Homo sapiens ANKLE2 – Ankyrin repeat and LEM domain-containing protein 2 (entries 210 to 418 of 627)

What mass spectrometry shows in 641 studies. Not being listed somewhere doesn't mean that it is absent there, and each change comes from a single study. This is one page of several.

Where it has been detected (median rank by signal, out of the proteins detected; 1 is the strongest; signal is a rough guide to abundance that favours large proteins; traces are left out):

• UT-7 cells  #2600 of 5900 (1 study)
• prostate tumor orthograft (Homo sapiens with Mus musculus)  #1900 of 3000 (1 study)
• BJ-5ta cells  #2800 of 6400 (1 study)
• monocyte-derived mature dendritic cells (Homo sapiens with Human alphaherpesvirus 2)  #2200 of 3900 (1 study)
• Huh7 cells (Homo sapiens with SARS coronavirus)  #2800 of 6500 (1 study)
• AML blasts  #2700 of 5800 (2 studies, 920 to 4400)
• hepatic stellate cells  #2800 of 6400 (1 study)
• Mast97 cells  #3300 of 8700 (1 study)
• mature monocyte-derived dendritic cells  #2200 of 3800 (1 study)
• iPSC-derived neuronal cells  #3100 of 7600 (1 study)
• Panc 10.05 cells  #2600 of 5500 (1 study)
• cancer-associated fibroblasts  #2900 of 6700 (2 studies, 1100 to 4600)
• myoblasts (Homo sapiens with Zika virus)  #2000 of 3300 (1 study)
• bone marrow mesenchymal stromal cells  #2700 of 5800 (1 study)
• germinal vesicle oocytes  #2800 of 6000 (1 study)
• HCT116 cells  #2900 of 6700 (19 studies, middle half 2200 to 4000)
• GP2d cells  #2800 of 6200 (1 study)
• cardiac organoids  #2900 of 6600 (1 study)
• KMS-34 cells  #2400 of 4700 (1 study)
• prefrontal cortex  #3300 of 8500 (1 study)
• ovarian clear cell carcinoma cells  #2800 of 6100 (1 study)
• RS4;11 cells  #2700 of 5800 (1 study)
• U-937 cells  #2900 of 6400 (3 studies, 2400 to 3000)
• lentoid bodies  #3400 of 8700 (1 study)
• KCNR cells  #3400 of 8700 (1 study)
• THP-1 macrophages (Homo sapiens with Vaccinia virus)  #3100 of 7200 (1 study)
• KGN cells  #2200 of 3800 (2 studies, 1700 to 2800)
• umbilical vein endothelial cells  #2800 of 5900 (2 studies, 2000 to 3600)
• keratinocytes  #2300 of 4100 (4 studies, 1300 to 2600)
• tumor  #2900 of 6200 (1 study)
• SET-2 cells  #2800 of 5900 (1 study)
• brain microvascular endothelial cells  #2900 of 6300 (2 studies, 2800 to 3000)
• MCF-7 cells  #3100 of 7200 (15 studies, middle half 2100 to 4500)
• NT2-D1 cells  #2600 of 4800 (1 study)
• N/TERT keratinocytes  #2500 of 4700 (1 study)
• dermal microvascular endothelial cells  #3000 of 6700 (2 studies, 2700 to 3400)
• Huh7 cells (Homo sapiens with MERS coronavirus)  #3100 of 6900 (1 study)
• VCaP cells  #3000 of 6300 (2 studies, 2500 to 3400)
• HL-60 cells  #2800 of 5700 (3 studies, 2200 to 3000)
• monocyte-derived mature dendritic cells  #2300 of 3900 (1 study)
• MDA-MB-231 cells  #3000 of 6400 (13 studies, middle half 2700 to 3800)
• myoblasts  #2200 of 3400 (1 study)
• KM12 cells  #2800 of 5500 (2 studies, 2600 to 3000)
• pericytes (Homo sapiens with Severe acute respiratory syndrome coronavirus 2)  #3100 of 6500 (1 study)
• TEX cells  #3100 of 6800 (1 study)
• VL-17A cells  #3000 of 6100 (1 study)
• LS174T cells  #3000 of 6000 (1 study)
• pleura  #2900 of 5500 (1 study)
• iPSC-derived cardiac cells  #3200 of 6800 (1 study)
• THP-1 macrophages  #2900 of 5600 (3 studies, 2900 to 3700)
• granulosa cells  #2800 of 5200 (2 studies, 2200 to 3300)
• induced neurons  #3400 of 7600 (3 studies, 2600 to 3800)
• ME-1 cells  #2900 of 5800 (1 study)
• MM.1S cells  #3300 of 7100 (2 studies, 3200 to 3400)
• THP-1 cells  #3000 of 6000 (9 studies, middle half 2000 to 3400)
• Kasumi-1 cells  #2600 of 4500 (3 studies, 2100 to 3000)
• PLB-985 cells  #3000 of 5900 (1 study)
• pericytes (Homo sapiens with Human immunodeficiency virus 1 with Severe acute respiratory syndrome coronavirus 2)  #3200 of 6500 (1 study)
• WM239A cells  #3300 of 7200 (1 study)
• A549 cells (Homo sapiens with Severe acute respiratory syndrome coronavirus 2)  #2600 of 4500 (3 studies, 160 to 3000)
• OV231 cells  #3300 of 7200 (1 study)
• SD-1 cells  #3000 of 5700 (1 study)
• U1 cells (Homo sapiens with Human immunodeficiency virus 1)  #3200 of 6400 (1 study)
• memory T cells  #2900 of 5500 (1 study)
• HPAC cells  #3100 of 6100 (1 study)
• skin fibroblasts  #2600 of 4400 (5 studies, 1800 to 3000)
• HEL92.1.7 cells  #3000 of 5800 (1 study)
• DKFZ-BT66 cells  #3000 of 5700 (1 study)
• cholangiocytes  #3400 of 7500 (1 study)
• EOL-1 cells  #3000 of 5900 (1 study)
• bone marrow plasma cells  #3100 of 5900 (1 study)
• pluripotent stem cells  #3000 of 5600 (1 study)
• medulloblastoma tumor  #3700 of 8300 (1 study)
• SNU-C5 cells (Homo sapiens with Escherichia coli)  #3800 of 9100 (1 study)
• pericytes  #3200 of 6500 (1 study)
• limbal epithelial stem cells  #2600 of 4100 (1 study)
• K562 cells  #3400 of 7000 (15 studies, middle half 2700 to 4400)
• PANC-1 cells  #3400 of 7200 (4 studies, 2600 to 4200)
• lung microvascular endothelial cells  #2800 of 4600 (1 study)
• HAP1 cells  #3400 of 7100 (8 studies, middle half 2700 to 3800)
• cervical squamous cell carcinoma cells  #3200 of 6300 (1 study)
• soleus muscle  #3100 of 5800 (1 study)
• colorectal cancer organoids  #3300 of 6300 (2 studies, 3200 to 3300)
• KG-1a cells  #3200 of 6000 (1 study)
• AC16 cells  #3300 of 6500 (2 studies, 2900 to 3700)
• SH-SY5Y cells  #3700 of 8000 (10 studies, middle half 3500 to 4300)
• SNU-C5 cells  #3700 of 8000 (1 study)
• BT-474 cells  #3700 of 8000 (2 studies, 3500 to 3900)
• H441 cells  #3600 of 7600 (3 studies, 1800 to 4500)
• DLD-1 cells  #3400 of 6600 (5 studies, 920 to 3900)
• SNU-387 cells  #3300 of 6300 (2 studies, 2700 to 3900)
• MCF10A cells  #3600 of 7300 (4 studies, 2900 to 4300)
• medulloblastoma  #3700 of 7700 (2 studies, 3600 to 3800)
• A375 cells  #3300 of 6200 (10 studies, middle half 1800 to 3800)
• PL-21 cells  #3200 of 5700 (1 study)
• 22Rv1 cells  #3100 of 5200 (7 studies, 1900 to 4000)
• pancreatic cancer cells  #3600 of 7000 (2 studies, 3000 to 4100)
• Burkitt lymphoma tumor  #3000 of 4900 (1 study)
• liver sinusoidal endothelial cells  #3500 of 6800 (1 study)
• H4 cells  #3100 of 5100 (1 study)
• HepG2 cells  #3800 of 7800 (12 studies, middle half 3300 to 5200)
• PC-3 cells  #3700 of 7500 (5 studies, 2400 to 5700)
• HEL cells  #3200 of 5500 (1 study)
• C-28/I2 cells  #2700 of 3800 (1 study)
• SIG-M5 cells  #3300 of 5800 (1 study)
• SW480 cells  #3600 of 6900 (7 studies, 1800 to 5100)
• 451Lu cells  #2700 of 4000 (1 study)
• U251 cells  #3500 of 6600 (2 studies, 2700 to 4400)
• CD8+ CAR-T cells  #3500 of 6400 (1 study)
• neural progenitor cells  #3800 of 7500 (2 studies, 3500 to 4000)
• stem cell-derived cerebral organoids  #3300 of 5600 (1 study)
• 2-cell embryo  #3400 of 6100 (1 study)
• PNT1A cells  #3200 of 5300 (1 study)
• cerebral organoids  #3800 of 7500 (3 studies, 1600 to 5000)
• prostate cancer organoids  #3700 of 7100 (1 study)
• iPSC-derived cardiomyocytes  #3500 of 6400 (4 studies, 2300 to 3800)
• head and neck squamous cell carcinoma tumor  #4200 of 9200 (1 study)
• dermal fibroblasts  #3500 of 6100 (4 studies, 3400 to 4500)
• synovial fibroblasts  #3400 of 6000 (1 study)
• Ramos cells  #3700 of 6700 (2 studies, 3500 to 3800)
• Capan-2 cells  #3100 of 4900 (1 study)
• AsPC-1 cells  #3700 of 6700 (1 study)
• HT-29 cells  #4100 of 8300 (4 studies, 1000 to 4800)
• SW1990 cells  #3800 of 7000 (1 study)
• hESC-derived organoids  #3800 of 7200 (1 study)
• iPSC-derived neurons  #3800 of 6900 (5 studies, 2600 to 4300)
• MOLM-13 cells  #4000 of 7600 (2 studies, 3500 to 4500)
• lymphoma cell lines  #4400 of 9100 (1 study)
• mobilized peripheral blood CD34+ cells  #4200 of 8300 (1 study)
• cultured cancer cells  #4200 of 8300 (1 study)
• QBI-293 cells  #3800 of 7000 (1 study)
• MM6 cells  #3500 of 5900 (1 study)
• organotypic epidermis  #3800 of 6700 (1 study)
• iPSC-derived endothelial cells  #3800 of 6700 (1 study)
• SW620 cells  #4000 of 7300 (2 studies, 3200 to 4700)
• adrenal gland  #3900 of 6900 (2 studies, 3000 to 4700)
• DAOY cells  #3600 of 5900 (2 studies, 3100 to 4000)
• dermal lymphatic endothelial cells  #3200 of 4600 (1 study)
• right atrium  #3400 of 5300 (1 study)
• A431 cells  #4200 of 8000 (2 studies, 2900 to 5400)
• MV4-11 cells  #3900 of 7000 (4 studies, 3200 to 4500)
• KG-1 cells  #3600 of 6000 (1 study)
• stem cell-derived islets  #3200 of 4700 (1 study)
• AGS cells  #3700 of 6400 (2 studies, 3300 to 4200)
• induced hepatocytes  #3600 of 5900 (1 study)
• left atrium  #3400 of 5300 (1 study)
• HEK293T cells (Homo sapiens with Severe acute respiratory syndrome coronavirus 2)  #3400 of 5200 (1 study)
• aortic smooth muscle cells  #3400 of 5300 (1 study)
• HUVEC  #4400 of 8500 (3 studies, 2800 to 5100)
• A375R cells  #3600 of 5600 (1 study)
• iPSC-derived astrocytes (Homo sapiens with JC polyomavirus)  #4200 of 7600 (1 study)
• OCI-AML5 cells  #3700 of 5900 (1 study)
• pancreatic tumor  #4400 of 8200 (2 studies, 3900 to 4800)
• iPSC-derived dopaminergic neurons  #4500 of 8800 (1 study)
• leukemic stem/progenitor cells  #4300 of 7800 (1 study)
• neural stem cells  #4500 of 8400 (2 studies, 3700 to 5300)
• SKM-1 cells  #3800 of 6000 (1 study)
• craniopharyngioma  #3600 of 5300 (1 study)
• esophagus  #3800 of 6000 (1 study)
• retinal pigment epithelium  #4200 of 7100 (1 study)
• iPSC-derived astrocytes  #4100 of 6900 (3 studies, 4100 to 4500)
• H1299 cells  #4300 of 7500 (2 studies, 3500 to 5000)
• liver endothelial cells  #4500 of 8400 (1 study)
• mammary xenograft tumor (Homo sapiens with Mus musculus)  #4500 of 8100 (1 study)
• CaOV3 cells  #3500 of 5000 (1 study)
• HEK293 Flp-In cells  #4600 of 8400 (1 study)
• PSN1 cells  #4700 of 8900 (1 study)
• blood outgrowth endothelial cells  #4600 of 8300 (1 study)
• HCT-15 cells  #3900 of 5900 (2 studies, 3700 to 4100)
• NCI-H292 cells  #3900 of 6000 (1 study)
• heart left ventricle  #4200 of 6800 (2 studies, 3600 to 4800)
• melanoma  #4400 of 7400 (2 studies, 4100 to 4600)
• pancreas  #4100 of 6400 (1 study)
• white matter  #4200 of 6900 (1 study)
• prostate cancer cells  #4700 of 8400 (2 studies, 4500 to 4800)
• peripheral blood leukemia cells  #3900 of 5800 (1 study)
• Mono-Mac-6 cells  #4000 of 6000 (1 study)
• MNT-1 cells  #3900 of 5800 (2 studies, 2200 to 5500)
• microglia  #4400 of 7200 (1 study)
• BLM cells  #4500 of 7700 (1 study)
• monocyte-derived macrophages  #4000 of 5900 (3 studies, 970 to 4000)
• OV81.2 cells  #4400 of 7200 (1 study)
• breast tumor  #4300 of 6700 (1 study)
• brain endothelial cells  #4800 of 8500 (1 study)
• aortic endothelial cells  #4800 of 8600 (1 study)
• HMy2.C1R cells  #4600 of 7700 (1 study)
• kidney endothelial cells  #4900 of 8500 (1 study)
• H460 cells  #4300 of 6500 (1 study)
• lung endothelial cells  #4900 of 8500 (1 study)
• cardiac endothelial cells  #4900 of 8400 (1 study)
• OVCAR-3 cells  #5000 of 8700 (2 studies, 4200 to 5900)
• synovial membrane  #4500 of 7000 (1 study)
• LNCaP cells  #4400 of 6600 (3 studies, 3300 to 5100)
• trophectoderm-like cells  #5100 of 8600 (1 study)
• NCI-H660 cells  #5300 of 9500 (1 study)
• SK-MEL-147 cells  #4900 of 8000 (1 study)
• LPS141 cells  #4500 of 6600 (1 study)
• SW1463 cells  #5100 of 8600 (1 study)
• iPSC-derived microglia  #4500 of 6500 (1 study)
• pancreatic islets  #4800 of 6900 (1 study)
• IMR-90 cells  #5000 of 7500 (1 study)
• colon organoids  #5100 of 7400 (1 study)
• iPSC-derived macrophages  #5800 of 9100 (1 study)
• endothelial colony forming cells  #5600 of 8300 (1 study)
• SK-MEL-2 cells  #5600 of 8000 (1 study)
• colorectal tumor  #6500 of 10000 (1 study)

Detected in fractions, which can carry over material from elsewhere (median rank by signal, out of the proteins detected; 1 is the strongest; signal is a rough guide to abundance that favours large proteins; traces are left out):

• HEK293T cells, SEC61b-positive ER membrane vesicles  #190 of 1700 (1 study)
• HEK293T cells, REEP5-positive ER membrane vesicles  #310 of 3700 (1 study)
• fibroblasts, organelles (Homo sapiens with Murine respirovirus)  #540 of 6700 (1 study)